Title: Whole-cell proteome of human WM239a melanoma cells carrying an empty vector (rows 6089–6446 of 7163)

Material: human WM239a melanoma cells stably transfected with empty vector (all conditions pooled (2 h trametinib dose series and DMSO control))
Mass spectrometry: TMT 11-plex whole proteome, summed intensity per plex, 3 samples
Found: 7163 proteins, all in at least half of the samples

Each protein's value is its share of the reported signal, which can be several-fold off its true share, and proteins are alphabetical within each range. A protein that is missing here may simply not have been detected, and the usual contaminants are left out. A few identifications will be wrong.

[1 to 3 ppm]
ABCG2 (Broad substrate specificity ATP-binding cassette transporter ABCG2); ABL1 (Tyrosine-protein kinase ABL1); ABRAXAS1 (BRCA1-A complex subunit Abraxas 1); ACYP2 (Acylphosphatase-2); ADAT1 (tRNA-specific adenosine deaminase 1); ADAT2 (tRNA-specific adenosine deaminase 2); ADAT3 (Probable inactive tRNA-specific adenosine deaminase-like protein 3); ADCY3 (Adenylate cyclase type 3); ADGRL2 (Adhesion G protein-coupled receptor L2); AGA (N(4)-(beta-N-acetylglucosaminyl)-L-asparaginase); AGPAT2 (1-acyl-sn-glycerol-3-phosphate acyltransferase beta); AGTRAP (Type-1 angiotensin II receptor-associated protein); ALG2 (Alpha-1,3/1,6-mannosyltransferase ALG2).
ALKBH3 (Alpha-ketoglutarate-dependent dioxygenase alkB homolog 3); AMACR (Alpha-methylacyl-CoA racemase); AMN1 (Protein AMN1 homolog); AMOTL1 (Angiomotin-like protein 1); AMOTL2 (Angiomotin-like protein 2); ANGEL2 (Protein angel homolog 2); ANKRD27 (Ankyrin repeat domain-containing protein 27); ANKRD46 (Ankyrin repeat domain-containing protein 46); AP1AR (AP-1 complex-associated regulatory protein); AP5M1 (AP-5 complex subunit mu-1); AP5S1 (AP-5 complex subunit sigma-1); APLP2 (Amyloid beta precursor like protein 2); ARL15 (ADP-ribosylation factor-like protein 15).
ARSD (Arylsulfatase D); ASF1B (Histone chaperone ASF1B); ASNSD1 (Asparagine synthetase domain-containing protein 1); ASRGL1 (Isoaspartyl peptidase/L-asparaginase); ATF6 (Cyclic AMP-dependent transcription factor ATF-6 alpha); ATG4C (Cysteine protease ATG4C); ATXN1 (Ataxin-1); ATXN3 (Ataxin-3); B3GNT2 (N-acetyllactosaminide beta-1,3-N-acetylglucosaminyltransferase 2); BCAS3 (BCAS3 microtubule associated cell migration factor); BEND3 (BEN domain-containing protein 3); BLZF1 (Golgin-45); BORCS5 (BLOC-1-related complex subunit 5).
BRCA1 (Breast cancer type 1 susceptibility protein); BRD1 (Bromodomain-containing protein 1); BRD7 (Bromodomain-containing protein 7); BRI3 (Membrane protein BRI3); BRMS1L (Breast cancer metastasis-suppressor 1-like protein); BRPF1 (Peregrin); BTN3A2/BTN3A1/BTN3A3 (Butyrophilin subfamily 3 member A2); C1orf174 (UPF0688 protein C1orf174); C1orf43 (Protein C1orf43); C2orf69 (Mitochondrial protein C2orf69); CABIN1 (Calcineurin-binding protein cabin-1); CD82 (CD82 antigen); CDAN1 (Codanin-1).
CDCA2 (Cell division cycle-associated protein 2); CDK8 (Cyclin-dependent kinase 8); CDKN1C (Cyclin-dependent kinase inhibitor 1C); CEBPB (CCAAT/enhancer-binding protein beta); CENPC (Centromere protein C); CENPQ (Centromere protein Q); CEP170B (Centrosomal protein of 170 kDa protein B); CHCHD6 (MICOS complex subunit MIC25); CHSY1 (Chondroitin sulfate synthase 1); CINP (Cyclin-dependent kinase 2-interacting protein); CKB (Creatine kinase B-type); CLK2 (Dual specificity protein kinase CLK2); CMPK2 (UMP-CMP kinase 2, mitochondrial).
CNNM4 (Metal transporter CNNM4); CNOT6L (CCR4-NOT transcription complex subunit 6-like); CNOT8 (CCR4-NOT transcription complex subunit 8); COL18A1 (Collagen alpha-1(XVIII) chain); COL3A1 (Collagen alpha-1(III) chain); COX11 (Cytochrome c oxidase assembly protein COX11, mitochondrial); CSPG4 (Chondroitin sulfate proteoglycan 4); CTNNBIP1 (Beta-catenin-interacting protein 1); CTSK (Cathepsin K); CUL9 (Cullin-9); CYB5R4 (Cytochrome b5 reductase 4); CYTH1 (Cytohesin-1); DAGLB (Diacylglycerol lipase-beta).
DCUN1D3 (DCN1-like protein 3); DCUN1D4 (DCN1-like protein 4); DENND1A (DENN domain-containing protein 1A); DESI1 (Desumoylating isopeptidase 1); DHRS11 (Dehydrogenase/reductase SDR family member 11); DIP2A (Disco-interacting protein 2 homolog A); DIPK2A (Divergent protein kinase domain 2A); DIS3L (DIS3-like exonuclease 1); DNAJC15 (DnaJ homolog subfamily C member 15); DNAL1 (Dynein axonemal light chain 1); DOCK11 (Dedicator of cytokinesis protein 11); DPY19L4 (Probable C-mannosyltransferase DPY19L4); DTNBP1 (Dysbindin).
DTWD2 (tRNA-uridine aminocarboxypropyltransferase 2); DUSP22 (Dual specificity protein phosphatase 22); DYNC2LI1 (Cytoplasmic dynein 2 light intermediate chain 1); E2F3 (Transcription factor E2F3); EDEM1 (ER degradation-enhancing alpha-mannosidase-like protein 1); EDEM2 (ER degradation-enhancing alpha-mannosidase-like protein 2); EEF2KMT/FAM86B1/FAM86B2 (Protein-lysine N-methyltransferase EEF2KMT); ELL (RNA polymerase II elongation factor ELL); ELP6 (Elongator complex protein 6); ENTPD4 (Ectonucleoside triphosphate diphosphohydrolase 4); EPB41L5 (Band 4.1-like protein 5); EPG5 (Ectopic P granules protein 5 homolog); ERBB2 (Receptor tyrosine-protein kinase erbB-2).
ESPL1 (Separin); ESS2 (Splicing factor ESS-2 homolog); EXD2 (Exonuclease 3'-5' domain-containing protein 2); EZH1 (Histone-lysine N-methyltransferase EZH1); FAM120C (Constitutive coactivator of PPAR-gamma-like protein 2); FAM124A (Protein FAM124A); FBLIM1 (Filamin-binding LIM protein 1); FIG4 (Polyphosphoinositide phosphatase); FIRRM (FIGNL1-interacting regulator of recombination and mitosis); FLRT2 (Leucine-rich repeat transmembrane protein FLRT2); FLT1 (Vascular endothelial growth factor receptor 1); FLVCR1 (Choline/ethanolamine transporter FLVCR1); FNBP1L (Formin-binding protein 1-like).
FOXRED2 (FAD-dependent oxidoreductase domain-containing protein 2); FPGS (Folylpolyglutamate synthase, mitochondrial); FTSJ1 (tRNA (cytidine(32)/guanosine(34)-2'-O)-methyltransferase); GALNT10 (Polypeptide N-acetylgalactosaminyltransferase 10); GFER (FAD-linked sulfhydryl oxidase ALR); GID4 (Glucose-induced degradation protein 4 homolog); GIPC3 (PDZ domain-containing protein GIPC3); GLMN (Glomulin); GNA12 (Guanine nucleotide-binding protein subunit alpha-12); GON4L (GON-4-like protein); GPATCH2 (G patch domain-containing protein 2); GPRC5B (G-protein coupled receptor family C group 5 member B); GPRIN3 (G protein-regulated inducer of neurite outgrowth 3).
GREB1 (Protein GREB1); GRIK2 (Glutamate receptor ionotropic, kainate 2); GSTCD (Glutathione S-transferase C-terminal domain-containing protein); GYG2 (Glycogenin-2); HAUS4 (HAUS augmin-like complex subunit 4); HAUS5 (HAUS augmin-like complex subunit 5); HCFC2 (Host cell factor 2); HDAC4 (Histone deacetylase 4); HEATR6 (HEAT repeat-containing protein 6); HELB (DNA helicase B); HERC5 (E3 ISG15--protein ligase HERC5); HERPUD2 (Homocysteine-responsive endoplasmic reticulum-resident ubiquitin-like domain member 2 protein); HGSNAT (Heparan-alpha-glucosaminide N-acetyltransferase).
HLA-DRA/HLA-DQA2 (HLA class II histocompatibility antigen, DR alpha chain); HOOK2 (Protein Hook homolog 2); IFITM3 (Interferon-induced transmembrane protein 3); IFT56 (Intraflagellar transport protein 56); ING5 (Inhibitor of growth protein 5); INPP4A (Inositol polyphosphate-4-phosphatase type I A); IQSEC2 (IQ motif and SEC7 domain-containing protein 2); JMY (Junction-mediating and -regulatory protein); JUND (Transcription factor JunD); KAT14 (Cysteine-rich protein 2-binding protein); KDELR3 (ER lumen protein-retaining receptor 3); KDM2B (Lysine-specific demethylase 2B); KDM6A (Lysine-specific demethylase 6A).
KEAP1 (Kelch-like ECH-associated protein 1); KIAA0930 (Uncharacterized protein KIAA0930); KIF1C (Kinesin-like protein KIF1C); KLHL22 (Kelch-like protein 22); KNSTRN (Small kinetochore-associated protein); KYAT1 (Kynurenine--oxoglutarate transaminase 1); LARP1B (La-related protein 1B); LGALSL (Galectin-related protein); LIMD2 (LIM domain-containing protein 2); LIN54 (Protein lin-54 homolog); LRP12 (Low-density lipoprotein receptor-related protein 12); MAP3K11 (Mitogen-activated protein kinase kinase kinase 11); MAP4K2 (Mitogen-activated protein kinase kinase kinase kinase 2).
MARCHF5 (E3 ubiquitin-protein ligase MARCHF5); MCRIP2 (MAPK regulated corepressor interacting protein 2); MDFIC (MyoD family inhibitor domain-containing protein); MED21 (Mediator of RNA polymerase II transcription subunit 21); MEF2C (Myocyte-specific enhancer factor 2C); METAP1D (Methionine aminopeptidase 1D, mitochondrial); METTL21A (Protein N-lysine methyltransferase METTL21A); MGA (MAX gene-associated protein); MIER1 (Mesoderm induction early response protein 1); MKRN1 (E3 ubiquitin-protein ligase makorin-1); MTFR1 (Mitochondrial fission regulator 1); NAA40 (N-alpha-acetyltransferase 40); NANP (N-acylneuraminate-9-phosphatase).
NAT9 (Alpha/beta-tubulin-N-acetyltransferase 9); NIN (Ninein); NIPA1 (Magnesium transporter NIPA1); NKIRAS2 (NF-kappa-B inhibitor-interacting Ras-like protein 2); NLGN1 (Neuroligin-1); NLGN4X/NLGN4Y (Neuroligin-4, X-linked); NOCT (Nocturnin); NOMO2/NOMO3 (BOS complex subunit NOMO2); NPRL3 (GATOR1 complex protein NPRL3); NR2F2 (COUP transcription factor 2); NSMAF (Protein FAN); NSUN3 (tRNA (cytosine(34)-C(5))-methyltransferase, mitochondrial); NSUN6 (tRNA (cytosine(72)-C(5))-methyltransferase NSUN6).
NT5C3B (7-methylguanosine phosphate-specific 5'-nucleotidase); NUFIP1 (FMR1-interacting protein NUFIP1); NXT2 (NTF2-related export protein 2); OAF (Out at first protein homolog); ODF2 (Outer dense fiber protein 2); OIP5 (Protein Mis18-beta); ORAI1 (Calcium release-activated calcium channel protein 1); ORMDL3 (ORM1-like protein 3); OSBPL6 (Oxysterol-binding protein-related protein 6); PABIR2 (PABIR family member 2); PANK3 (Pantothenate kinase 3); PARD6B (Partitioning defective 6 homolog beta); PARP2 (Poly [ADP-ribose] polymerase 2).
PATZ1 (POZ-, AT hook-, and zinc finger-containing protein 1); PCDHB6 (Protocadherin beta-6); PDE3B (cGMP-inhibited 3',5'-cyclic phosphodiesterase 3B); PDE4D (3',5'-cyclic-AMP phosphodiesterase 4D); PDE7A (High affinity 3',5'-cyclic-AMP phosphodiesterase 7A); PEX26 (Peroxisome assembly protein 26); PGK2 (Phosphoglycerate kinase 2); PGM2L1 (Glucose 1,6-bisphosphate synthase); PHYH (Phytanoyl-CoA dioxygenase, peroxisomal); PJA2 (E3 ubiquitin-protein ligase Praja-2); PLAAT3 (Phospholipase A and acyltransferase 3); PLCG2 (1-phosphatidylinositol 4,5-bisphosphate phosphodiesterase gamma-2); PLEKHG3 (Pleckstrin homology domain-containing family G member 3).
PLEKHM3 (Pleckstrin homology domain-containing family M member 3); PNPLA8 (Calcium-independent phospholipase A2-gamma); PODXL (Podocalyxin); POLR2F (DNA-directed RNA polymerases I, II, and III subunit RPABC2); POM121C (Nuclear envelope pore membrane protein POM 121C); POT1 (Protection of telomeres protein 1); POU2F1/POU2F3 (POU domain, class 2, transcription factor 1); PPCDC (Phosphopantothenoylcysteine decarboxylase); PPP2R3C (Serine/threonine-protein phosphatase 2A regulatory subunit B'' subunit gamma); PPP3CC (Serine/threonine-protein phosphatase 2B catalytic subunit gamma isoform); PRAG1 (Inactive tyrosine-protein kinase PRAG1); PRDM2 (PR domain zinc finger protein 2); PRELID3B (PRELI domain containing protein 3B).
PRRX1/PRRX2 (Paired mesoderm homeobox protein 1); PTDSS2 (Phosphatidylserine synthase 2); PTPMT1 (Phosphatidylglycerophosphatase and protein-tyrosine phosphatase 1); PTPN18 (Tyrosine-protein phosphatase non-receptor type 18); PTPRM (Receptor-type tyrosine-protein phosphatase mu); PTTG1/PTTG2/PTTG3P (Securin); PUS10 (tRNA pseudouridine synthase Pus10); RAB33B (Ras-related protein Rab-33B); RAB3A (Ras-related protein Rab-3A); RAB4B (Ras-related protein Rab-4B); RASAL2 (Ras GTPase-activating protein nGAP); RBSN (Rabenosyn-5); RC3H2 (Roquin-2).
RDH10 (Retinol dehydrogenase 10); RERE (Arginine-glutamic acid dipeptide repeats protein); RGS10 (Regulator of G-protein signaling 10); RLF (Zinc finger protein Rlf); RLIM (E3 ubiquitin-protein ligase RLIM); RNF121 (E3 ubiquitin ligase RNF121); RNF128 (E3 ubiquitin-protein ligase RNF128); RNF157 (E3 ubiquitin ligase RNF157); RNF41 (E3 ubiquitin-protein ligase NRDP1); RPGR (X-linked retinitis pigmentosa GTPase regulator); RPS6KB2 (Ribosomal protein S6 kinase beta-2); RRAGD (Ras-related GTP-binding protein D); RTN2 (Reticulon-2).
RUFY2 (RUN and FYVE domain-containing protein 2); RUNX2 (Runt-related transcription factor 2); RUNX3 (Runt-related transcription factor 3); SAMD1 (Sterile alpha motif domain-containing protein 1); SAMHD1 (Deoxynucleoside triphosphate triphosphohydrolase SAMHD1); SCAPER (S phase cyclin A-associated protein in the endoplasmic reticulum); SCUBE3 (Signal peptide, CUB and EGF-like domain-containing protein 3); SDC3 (Syndecan-3); SECISBP2 (Selenocysteine insertion sequence-binding protein 2); SEMA5A (Semaphorin-5A); SH3BP5L (SH3 domain-binding protein 5-like); SH3D19 (SH3 domain-containing protein 19); SHKBP1 (SH3KBP1-binding protein 1).
SIDT2 (SID1 transmembrane family member 2); SLC19A1 (Reduced folate transporter); SLC19A2 (Thiamine transporter 1); SLC25A17 (Peroxisomal membrane protein PMP34); SLC25A29 (Mitochondrial basic amino acids transporter); SLC35A1 (CMP-sialic acid transporter); SLC45A2 (Membrane-associated transporter protein); SLC49A4 (Solute carrier family 49 member 4); SLC7A6 (Y+L amino acid transporter 2); SMARCD3 (SWI/SNF-related matrix-associated actin-dependent regulator of chromatin subfamily D member 3); SMG6 (Telomerase-binding protein EST1A); SMURF1 (E3 ubiquitin-protein ligase SMURF1); SNX15 (Sorting nexin-15).
SOX13 (Transcription factor SOX-13); SPTY2D1 (Protein SPT2 homolog); STX10 (Syntaxin-10); SYDE1 (Rho GTPase-activating protein SYDE1); SYNC (Syncoilin); SYT11 (Synaptotagmin-11); TAF12 (Transcription initiation factor TFIID subunit 12); TAF2 (Transcription initiation factor TFIID subunit 2); TAF5L (TAF5-like RNA polymerase II p300/CBP-associated factor-associated factor 65 kDa subunit 5L); TBCK (TBC domain-containing protein kinase-like protein); TCF3 (Transcription factor E2-alpha); TFAP2A/TFAP2E/TFAP2B (Transcription factor AP-2-alpha); TFAP2D (Transcription factor AP-2-delta).
TFDP1 (Transcription factor Dp-1); TIMM17A (Mitochondrial import inner membrane translocase subunit Tim17-A); TLCD3A (TLC domain-containing protein 3A); TMEM120B (Transmembrane protein 120B); TMEM163 (Transmembrane protein 163); TMEM164 (Transmembrane protein 164); TMEM248 (Transmembrane protein 248); TMEM268 (Transmembrane protein 268); TMEM35B (Transmembrane protein 35B); TMEM41A (Transmembrane protein 41A); TMEM68 (DGAT1/2-independent enzyme synthesizing storage lipids); TMEM98 (Transmembrane protein 98); TMUB2 (Transmembrane and ubiquitin-like domain-containing protein 2).
TOMM40L (Mitochondrial import receptor subunit TOM40B); TOP3B (DNA topoisomerase 3-beta-1); TPRN (Taperin); TRIM11 (E3 ubiquitin-protein ligase TRIM11); TRIM13 (E3 ubiquitin-protein ligase TRIM13); TRMT10A (tRNA methyltransferase 10 homolog A); TRNAU1AP (tRNA selenocysteine 1-associated protein 1); TRPM7 (Transient receptor potential cation channel subfamily M member 7); TSPAN6 (Tetraspanin-6); TTC14 (Tetratricopeptide repeat protein 14); TTC3 (E3 ubiquitin-protein ligase TTC3); TUBGCP5 (Gamma-tubulin complex component 5); TXNIP (Thioredoxin-interacting protein).
TXNL4B (Thioredoxin-like protein 4B); TYRO3 (Tyrosine-protein kinase receptor TYRO3); UNC13B (Protein unc-13 homolog B); UQCC4 (Ubiquinol-cytochrome c reductase complex assembly factor 4); USP1 (Ubiquitin carboxyl-terminal hydrolase 1); USP33 (Ubiquitin carboxyl-terminal hydrolase 33); USP46 (Ubiquitin carboxyl-terminal hydrolase 46); VANGL2 (Vang-like protein 2); VEZT (Vezatin); VPS13A (Intermembrane lipid transfer protein VPS13A); WASF1 (Actin-binding protein WASF1); WDR41 (WD repeat-containing protein 41); WDR73 (Integrator complex assembly factor WDR73).
YY2 (Transcription factor YY2); ZBTB21 (Zinc finger and BTB domain-containing protein 21); ZC2HC1A (Zinc finger C2HC domain-containing protein 1A); ZFAND2B (AN1-type zinc finger protein 2B); ZFAND3 (AN1-type zinc finger protein 3); ZFP36L1 (mRNA decay activator protein ZFP36L1); ZFP36L2 (mRNA decay activator protein ZFP36L2); ZFPM1 (Zinc finger protein ZFPM1); ZKSCAN1 (Zinc finger protein with KRAB and SCAN domains 1); ZMYM1 (Zinc finger MYM-type protein 1); ZNF217 (Zinc finger protein 217); ZNF277 (Zinc finger protein 277); ZNF280D (Zinc finger protein 280D).
ZNF579 (Zinc finger protein 579); ZNF592 (Zinc finger protein 592); ZNF593 (Zinc finger protein 593); ZNF654 (Zinc finger protein 654); ZNF732/ZNF595/ZNF519 (Zinc finger protein 732); ZNF827 (Zinc finger protein 827); ZNHIT1 (Zinc finger HIT domain-containing protein 1).